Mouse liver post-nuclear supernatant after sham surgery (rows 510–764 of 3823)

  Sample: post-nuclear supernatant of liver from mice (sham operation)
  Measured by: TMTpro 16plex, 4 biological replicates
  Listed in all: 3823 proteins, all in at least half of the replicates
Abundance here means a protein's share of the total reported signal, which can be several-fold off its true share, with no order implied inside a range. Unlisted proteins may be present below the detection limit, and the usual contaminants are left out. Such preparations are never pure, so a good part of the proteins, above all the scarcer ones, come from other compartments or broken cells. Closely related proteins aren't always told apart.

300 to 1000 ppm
  APOBEC1 complementation factor (A1cf): known location: nucleus and endoplasmic reticulum
  Arylacetamide deacetylase (Aadac): known location: endoplasmic reticulum and microsome membrane
  Alpha-aminoadipic semialdehyde synthase, mitochondrial (Aass): known location: mitochondrion
  ATP-binding cassette sub-family E member 1 (Abce1): known location: cytoplasm and mitochondrion
  Putative protein-lysine deacylase ABHD14B (Abhd14b): known location: cytoplasm and nucleus
  Acetyl-CoA carboxylase 2 (Acacb): known location: mitochondrion
  Medium-chain specific acyl-CoA dehydrogenase, mitochondrial (Acadm): known location: mitochondrion
  Acetyl-CoA acetyltransferase, mitochondrial (Acat1): known location: mitochondrion
  Apoptotic chromatin condensation inducer in the nucleus (Acin1): known location: nucleus and nucleoplasm
  Acetyl-coenzyme A thioesterase (Acot12): known location: cytoplasm and cytosol
  Medium-chain acyl-CoA ligase ACSF2, mitochondrial (Acsf2): known location: mitochondrion
  Acetyl-coenzyme A synthetase, cytoplasmic (Acss2): known location: cytoplasm and cytosol
  Afadin (Afdn): known location: cell junction and adherens junction
  S-adenosylhomocysteine hydrolase-like protein 1 (Ahcyl1): known location: endoplasmic reticulum and cytoplasm
  Activator of 90 kDa heat shock protein ATPase homolog 1 (Ahsa1): known location: cytoplasm and cytosol
  Aminoacyl tRNA synthase complex-interacting multifunctional protein 1 (Aimp1): known location: nucleus and cytoplasm
  Adenylate kinase 2, mitochondrial (Ak2): known location: mitochondrion
  Aldo-keto reductase a (Akr1c12)
  Aflatoxin B1 aldehyde reductase member 2 (Akr7a2): known location: mitochondrion and Golgi
  Delta-aminolevulinic acid dehydratase (Alad): known location: cytoplasm and cytosol
  Methylmalonate-semialdehyde/malonate-semialdehyde dehydrogenase [acylating], mitochondrial (Aldh6a1): known location: mitochondrion
  Annexin A2 (Anxa2): known location: secreted and extracellular space
  AP-2 complex subunit alpha-2 (Ap2a2): known location: cell membrane and membrane
  Asialoglycoprotein receptor 1 (Asgr1): known location: membrane
  Aspartyl/asparaginyl beta-hydroxylase (Asph): known location: endoplasmic reticulum and sarcoplasmic reticulum membrane
  Tether containing UBX domain for GLUT4 (Aspscr1): known location: endomembrane system and endoplasmic reticulum
  Phospholipid-transporting ATPase 11C (Atp11c): known location: cell membrane and endoplasmic reticulum
  Sarcoplasmic/endoplasmic reticulum calcium ATPase 2 (Atp2a2): known location: endoplasmic reticulum and sarcoplasmic reticulum membrane
  V-type proton ATPase catalytic subunit A (Atp6v1a): known location: cytoplasm and cytosol
  V-type proton ATPase subunit B, brain isoform (Atp6v1b2): known location: apical cell membrane and melanosome
  Gamma-butyrobetaine dioxygenase (Bbox1): known location: cytoplasm
  Flavin reductase (NADPH) (Blvrb): known location: cytoplasm
  Transcription factor BTF3 (Btf3): known location: cytoplasm and nucleus
  eIF5-mimic protein 2 (Bzw1)
  Complement component C8 alpha chain (C8a): known location: secreted and target cell membrane
  Calpain-2 catalytic subunit (Capn2): known location: cytoplasm and cell membrane
  Cysteine--tRNA ligase, cytoplasmic (Cars1): known location: cytoplasm
  Calpastatin (Cast)
  Copper chaperone for superoxide dismutase (Ccs): known location: cytoplasm
  Serine/threonine-protein kinase MRCK beta (Cdc42bpb): known location: cytoplasm and cell membrane
  Ceramide synthase 2 (Cers2): known location: endoplasmic reticulum
  Carboxylesterase 1E (Ces1e): known location: endoplasmic reticulum and microsome membrane
  Complement factor B (Cfb): known location: secreted and cell surface
  Chromodomain-helicase-DNA-binding protein 4 (Chd4): known location: nucleus and cytoplasm
  Charged multivesicular body protein 4b (Chmp4b): known location: cytoplasm and cytosol
  CAP-Gly domain-containing linker protein 1 (Clip1): known location: cytoplasm and cytoskeleton
  N-acylneuraminate cytidylyltransferase (Cmas): known location: nucleus
  Carboxymethylenebutenolidase homolog (Cmbl): known location: cytoplasm and cytosol
  Coronin-1C (Coro1c): known location: cell membrane and cell projection
  Coactosin-like protein (Cotl1): known location: cytoplasm and cytoskeleton
  Ceruloplasmin (Cp): known location: secreted
  Copine-3 (Cpne3): known location: nucleus and cytoplasm
  Peroxisomal carnitine O-octanoyltransferase (Crot): known location: peroxisome
  Pro-cathepsin H (Ctsh): known location: lysosome
  Cytochrome b5 (Cyb5a): known location: endoplasmic reticulum and microsome membrane
  Cytochrome P450 2A12 (Cyp2a12): known location: endoplasmic reticulum and microsome membrane
  Cytochrome P450 2A5 (Cyp2a5): known location: endoplasmic reticulum and microsome membrane
  Cytochrome P450, family 2, subfamily c, polypeptide 68 (Cyp2c68)
  Cytochrome P450 2D26 (Cyp2d26): known location: endoplasmic reticulum and microsome membrane
  Cytochrome P450 3A13 (Cyp3a13): known location: endoplasmic reticulum and microsome membrane
  Cytochrome P450 4A12A (Cyp4a12a): known location: endoplasmic reticulum and microsome membrane
  N(G),N(G)-dimethylarginine dimethylaminohydrolase 1 (Ddah1)
  D-dopachrome decarboxylase (Ddt): known location: cytoplasm
  Probable ATP-dependent RNA helicase DDX17 (Ddx17): known location: nucleus and nucleolus
  RNA helicase (Ddx19b)
  Nucleolar RNA helicase 2 (Ddx21): known location: nucleus and nucleolus
  2,4-dienoyl-CoA reductase [(3E)-enoyl-CoA-producing], mitochondrial (Decr1): known location: mitochondrion
  ATP-dependent RNA helicase DHX15 (Dhx15): known location: nucleus and nucleolus
  Dihydrolipoyl dehydrogenase, mitochondrial (Dld): known location: mitochondrion and nucleus
  Dimethylglycine dehydrogenase, mitochondrial (Dmgdh): known location: mitochondrion
  DnaJ homolog subfamily A member 1 (Dnaja1): known location: membrane and cytoplasm
  Dynamin-2 (Dnm2): known location: cytoplasm and cytoskeleton
  Dipeptidyl peptidase 4 (Dpp4): known location: secreted and cell membrane
  Cytoplasmic dynein 1 intermediate chain 2 (Dync1i2): known location: cytoplasm and cytoskeleton
  Enoyl-CoA hydratase, mitochondrial (Echs1): known location: mitochondrion
  Selenocysteine-specific elongation factor (Eefsec): known location: cytoplasm and nucleus
  EH domain-containing protein 1 (Ehd1): known location: recycling endosome membrane and early endosome membrane
  Eukaryotic translation initiation factor 2A (Eif2a)
  Eukaryotic translation initiation factor 2 subunit 1 (Eif2s1): known location: cytoplasm and stress granule
  Eukaryotic translation initiation factor 3 subunit B (Eif3b): known location: cytoplasm and stress granule
  Eukaryotic translation initiation factor 3 subunit D (Eif3d): known location: cytoplasm
  Eukaryotic translation initiation factor 4 gamma 2 (Eif4g2)
  Eukaryotic translation initiation factor 4H (Eif4h): known location: cytoplasm and perinuclear region
  Eukaryotic translation initiation factor 5A-1 (Eif5a): known location: cytoplasm and nucleus
  Echinoderm microtubule-associated protein-like 2 (Eml2): known location: cytoplasm and cytoskeleton
  Endoplasmic reticulum resident protein 44 (Erp44): known location: endoplasmic reticulum
  S-formylglutathione hydrolase (Esd): known location: cytoplasm and cytoplasmic vesicle
  Prothrombin (F2)
  Constitutive coactivator of PPAR-gamma-like protein 1 (FAM120A): known location: cytoplasm and cell membrane
  Phenylalanine--tRNA ligase alpha subunit (Farsa): known location: cytoplasm
  Flavin-containing monooxygenase 1 (Fmo1): known location: endoplasmic reticulum
  Fibronectin (Fn1): known location: secreted and extracellular space
  Ferritin light chain 1 (Ftl1): known location: cytoplasm and cytoplasmic vesicle
  FYVE and coiled-coil domain-containing protein 1 (Fyco1): known location: cytoplasmic vesicle and autophagosome
  Ras GTPase-activating protein-binding protein 1 (G3bp1): known location: cytoplasm and cytosol
  Galactokinase (Galk1)
  Vitamin D-binding protein (Gc): known location: secreted
  Glucokinase regulatory protein (Gckr): known location: cytoplasm and nucleus
  Lactoylglutathione lyase (Glo1)
  GMP synthase [glutamine-hydrolyzing] (Gmps): known location: cytoplasm and cytosol
  Golgi autoantigen, golgin subfamily b, macrogolgin 1 (Golgb1)
  Gephyrin (Gphn): known location: postsynaptic cell membrane and cell membrane
  Gelsolin (Gsn): known location: cytoplasm and cytoskeleton
  Glutathione reductase, mitochondrial (Gsr): known location: mitochondrion and cytoplasm
  Glutathione S-transferase theta-3 (Gstt3): known location: cytoplasm
  GDH/6PGL endoplasmic bifunctional protein (H6pd): known location: endoplasmic reticulum
  Hydroxyacyl-coenzyme A dehydrogenase, mitochondrial (Hadh): known location: mitochondrion and nucleus
  Trifunctional enzyme subunit alpha, mitochondrial (Hadha): known location: mitochondrion
  2-Hydroxyacid oxidase 1 (Hao1): known location: peroxisome
  Hepatoma-derived growth factor (Hdgf): known location: nucleus and cytoplasm
  Hepatocyte growth factor-regulated tyrosine kinase substrate (Hgs): known location: cytoplasm and early endosome membrane
  Huntingtin-interacting protein 1-related protein (Hip1r): known location: cytoplasm and perinuclear region
  Heterogeneous nuclear ribonucleoproteins C1/C2 (Hnrnpc): known location: nucleus
  Heterogeneous nuclear ribonucleoprotein F (Hnrnpf): known location: nucleus and nucleoplasm
  Heterogeneous nuclear ribonucleoprotein L (Hnrnpl): known location: nucleus and nucleoplasm
  Heterogeneous nuclear ribonucleoprotein U-like protein 1 (Hnrnpul1): known location: nucleus
  Haptoglobin (Hp): known location: secreted
  Heterochromatin protein 1-binding protein 3 (Hp1bp3): known location: nucleus and chromosome
  Histidine-rich glycoprotein (Hrg): known location: secreted
  E3 ubiquitin-protein ligase HUWE1 (Huwe1): known location: cytoplasm and nucleus
  Isoleucine--tRNA ligase, cytoplasmic (Iars1): known location: cytoplasm and cytosol
  Interferon-inducible GTPase 1 (Iigp1): known location: cytoplasm and nucleus
  Inosine-5'-monophosphate dehydrogenase 2 (Impdh2): known location: cytoplasm and nucleus
  Inhibitor of carbonic anhydrase (Inhca): known location: secreted
  Inter-alpha-trypsin inhibitor heavy chain H1 (Itih1): known location: secreted
  Inter-alpha-trypsin inhibitor heavy chain H2 (Itih2): known location: secreted
  Inter alpha-trypsin inhibitor, heavy chain 4 (Itih4): known location: secreted
  Kinesin-like protein KIF21A (Kif21a): known location: cytoplasm and cytoskeleton
  Kinesin light chain 4 (Klc4): known location: cytoplasm and cytoskeleton
  Kynurenine--oxoglutarate transaminase 3 (Kyat3)
  La-related protein 1 (Larp1): known location: cytoplasm and cytoplasmic granule
  LIM and SH3 domain protein 1 (Lasp1): known location: cytoplasm and cell cortex
  Microtubule-actin cross-linking factor 1, isoforms 1/2/3/4 (Macf1): known location: cytoplasm and cytoskeleton
  S-adenosylmethionine synthase isoform type-2 (Mat2a)
  Matrin-3 (Matr3): known location: nucleus
  Methyltransferase-like 26 (Mettl26)
  Melanoma inhibitory activity protein 2 (Mia2): known location: endoplasmic reticulum
  Methylthioribose-1-phosphate isomerase (Mri1): known location: cytoplasm and nucleus
  DNA mismatch repair protein Msh6 (Msh6): known location: nucleus and chromosome
  Major urinary protein 8 (Mup8)
  Myb-binding protein 1A (Mybbp1a): known location: nucleus and nucleolus
  Myosin light chain kinase, smooth muscle (Mylk): known location: cytoplasm and cell projection
  Unconventional myosin-Ib (Myo1b)
  Nascent polypeptide-associated complex subunit alpha, muscle-specific form (Naca): known location: cytoplasm and nucleus
  Nicotinamide phosphoribosyltransferase (Nampt): known location: nucleus and cytoplasm
  Nucleosome assembly protein 1-like 4 (Nap1l4): known location: nucleus and cytoplasm
  Neutrophilic granule protein (Ngp): known location: secreted and cytoplasmic granule
  Omega-amidase NIT2 (Nit2): known location: cytoplasm
  BOS complex subunit NOMO1 (Nomo1): known location: endoplasmic reticulum
  Puromycin-sensitive aminopeptidase (Npepps): known location: cytoplasm and cytosol
  Nuclear migration protein nudC (Nudc): known location: cytoplasm and cytoskeleton
  Peroxisomal coenzyme A diphosphatase NUDT7 (Nudt7): known location: peroxisome
  Polyadenylate-binding protein (Pabpc4)
  Protein kinase C and casein kinase substrate in neurons protein 2 (Pacsin2): known location: cytoplasm and cytoskeleton
  Poly [ADP-ribose] polymerase 1 (Parp1): known location: chromosome and nucleus
  Protein mono-ADP-ribosyltransferase PARP9 (Parp9): known location: cytoplasm and cytosol
  Phenazine biosynthesis-like domain-containing protein 2 (Pbld2)
  Pterin-4-alpha-carbinolamine dehydratase (Pcbd1): known location: cytoplasm and nucleus
  PDZ and LIM domain protein 5 (Pdlim5): known location: postsynaptic density and presynapse
  Phosphatidylethanolamine-binding protein 1 (Pebp1): known location: cytoplasm
  Phosphoribosylformylglycinamidine synthase (Pfas): known location: cytoplasm
  ATP-dependent 6-phosphofructokinase, liver type (Pfkl): known location: cytoplasm
  Pyridoxal phosphate homeostasis protein (Plpbp)
  Phosphomannomutase 2 (Pmm2): known location: cytoplasm
  Peptidyl-prolyl cis-trans isomerase D (Ppid): known location: cytoplasm and nucleus
  Protein phosphatase 1A (Ppm1a): known location: nucleus and cytoplasm
  Peroxiredoxin-5, mitochondrial (Prdx5): known location: mitochondrion and cytoplasm
  cAMP-dependent protein kinase type II-alpha regulatory subunit (Prkar2a): known location: cytoplasm and cell membrane
  Protein PRRC2C (Prrc2c): known location: cytoplasm and stress granule
  26S proteasome regulatory subunit 6B (Psmc4): known location: cytoplasm and nucleus
  26S proteasome non-ATPase regulatory subunit 12 (Psmd12)
  26S proteasome non-ATPase regulatory subunit 4 (Psmd4)
  26S proteasome non-ATPase regulatory subunit 7 (Psmd7)
  Parathymosin (Ptms)
  Tyrosine-protein phosphatase non-receptor type 11 (Ptpn11): known location: cytoplasm
  Partner of Y14 and mago (Pym1): known location: cytoplasm and nucleus
  Ras-related protein Rab-1A (Rab1a): known location: Golgi and endoplasmic reticulum
  GTP-binding nuclear protein Ran (Ran): known location: nucleus and cytoplasm
  RNA binding motif protein, X-linked-like-1 (Rbmxl1): known location: nucleus
  Transforming protein RhoA (Rhoa): known location: cell membrane and cytoplasm
  Ribonuclease inhibitor (Rnh1): known location: cytoplasm and nucleus
  Rho-associated protein kinase 1 (Rock1): known location: cytoplasm and cytoskeleton
  Large ribosomal subunit protein uL5 (Rpl11): known location: nucleus and nucleolus
  Large ribosomal subunit protein uL14 (Rpl23): known location: cytoplasm
  Large ribosomal subunit protein eL27 (Rpl27): known location: cytoplasm and cytosol
  Large ribosomal subunit protein eL30 (Rpl30): known location: cytoplasm
  Large ribosomal subunit protein eL34 (Rpl34): known location: cytoplasm and cytosol
  Large ribosomal subunit protein eL33 (Rpl35a): known location: cytoplasm
  Large ribosomal subunit protein eL36 (Rpl36): known location: cytoplasm and cytosol
  Large ribosomal subunit protein uL6 (Rpl9): known location: cytoplasm
  Large ribosomal subunit protein uL10 (Rplp0): known location: nucleus and cytoplasm
  Small ribosomal subunit protein eS12 (Rps12): known location: nucleus and nucleolus
  Small ribosomal subunit protein uS19 (Rps15): known location: cytoplasm
  Small ribosomal subunit protein uS8 (Rps15a): known location: cytoplasm and nucleus
  Small ribosomal subunit protein uS4 (Rps9): known location: cytoplasm and nucleus
  Ribosomal L1 domain-containing protein 1 (Rsl1d1): known location: nucleus and nucleolus
  Protein S100-A9 (S100a9): known location: secreted and cytoplasm
  Phosphatidylinositol-3-phosphatase SAC1 (Sacm1l): known location: endoplasmic reticulum and Golgi
  Deoxynucleoside triphosphate triphosphohydrolase SAMHD1 (Samhd1): known location: nucleus and chromosome
  Sarcosine dehydrogenase, mitochondrial (Sardh): known location: mitochondrion
  L-serine dehydratase/L-threonine deaminase (Sds): known location: cytoplasm
  Vesicle-trafficking protein SEC22b (Sec22b): known location: endoplasmic reticulum and Golgi
  Sec24-related gene family, member C (S. cerevisiae) (Sec24c)
  Protein transport protein Sec61 subunit beta (Sec61b): known location: endoplasmic reticulum
  Selenide, water dikinase 2 (Sephs2)
  Septin-2 (Septin2): known location: cytoplasm and cytoskeleton
  Serine protease inhibitor A3K (Serpina3k): known location: secreted
  Serpin B6 (Serpinb6): known location: cytoplasm
  Antithrombin-III (Serpinc1): known location: secreted and extracellular space
  Splicing factor 3A subunit 1 (Sf3a1): known location: nucleus
  Splicing factor 3B subunit 2 (Sf3b2): known location: nucleus
  Shootin-1 (Shtn1): known location: perikaryon and cell projection
  Structural maintenance of chromosomes protein 1A (Smc1a): known location: nucleus and chromosome
  U1 small nuclear ribonucleoprotein 70 kDa (Snrnp70): known location: nucleus and nucleoplasm
  Sorting nexin-5 (Snx5): known location: endosome and early endosome
  Sorting nexin-6 (Snx6): known location: early endosome membrane and cytoplasmic vesicle
  C-Jun-amino-terminal kinase-interacting protein 4 (Spag9): known location: cytoplasm and perinuclear region
  Sepiapterin reductase (Spr): known location: cytoplasm
  Signal recognition particle subunit SRP72 (Srp72)
  Serrate RNA effector molecule homolog (Srrt): known location: nucleus and nucleoplasm
  Lupus La protein homolog (Ssb): known location: nucleus
  START domain-containing protein 10 (Stard10): known location: cell projection and cilium
  Succinate--CoA ligase [ADP-forming] subunit beta, mitochondrial (Sucla2): known location: mitochondrion
  Sulfotransferase 1A1 (Sult1a1): known location: cytoplasm
  Serine/threonine-protein kinase TAO3 (Taok3): known location: cytoplasm and cell membrane
  Tubulin-folding cofactor B (Tbcb): known location: cytoplasm and cytoskeleton
  Treacle protein (Tcof1): known location: nucleus and nucleolus
  Threonine synthase-like 2 (Thnsl2)
  Tight junction protein 2 (Tjp2): known location: cell junction and adherens junction
  Transmembrane emp24 domain-containing protein 10 (Tmed10): known location: endoplasmic reticulum and Golgi
  Thiol S-methyltransferase TMT1B (Tmt1b): known location: endoplasmic reticulum and lipid droplet
  Tropomyosin alpha-4 chain (Tpm4): known location: cytoplasm and cytoskeleton
  Transcription intermediary factor 1-beta (Trim28): known location: nucleus
  Tetratricopeptide repeat protein 38 (Ttc38)
  Tetratricopeptide repeat protein 39C (Ttc39c)
  Tubulin beta-2A chain (Tubb2a): known location: cytoplasm and cytoskeleton
  Twinfilin-1 (Twf1): known location: cytoplasm and cytoskeleton
  E3 ubiquitin-protein ligase UBR4 (Ubr4): known location: cytoplasm and cytoskeleton
  Nucleolar transcription factor 1 (Ubtf): known location: nucleus and nucleolus
  Ubiquitin recognition factor in ER-associated degradation protein 1 (Ufd1): known location: nucleus and cytoplasm
  UDP-glucose:glycoprotein glucosyltransferase 1 (Uggt1): known location: endoplasmic reticulum
  UDP-glucuronosyltransferase 2A3 (Ugt2a3): known location: membrane
  UDP-glucuronosyltransferase (Ugt2b34)
  Uridine 5'-monophosphate synthase (Umps)
  Beta-ureidopropionase (Upb1): known location: cytoplasm
  Regulator of nonsense transcripts 1 (Upf1): known location: cytoplasm and p-body
  Ubiquitin carboxyl-terminal hydrolase 10 (Usp10): known location: cytoplasm and nucleus
  Ubiquitin carboxyl-terminal hydrolase 14 (Usp14): known location: cytoplasm and cell membrane
  Vimentin (Vim): known location: cytoplasm and cytoskeleton
  Vacuolar protein sorting-associated protein 35 (Vps35): known location: cytoplasm and membrane
  von Willebrand factor A domain-containing protein 5A (Vwa5a)
  WASH complex subunit 2 (Washc2): known location: early endosome membrane and cell membrane
  Xylulose kinase (Xylb)
  Y-box-binding protein 1 (Ybx1): known location: cytoplasm and nucleus
  14-3-3 protein theta (Ywhaq): known location: cytoplasm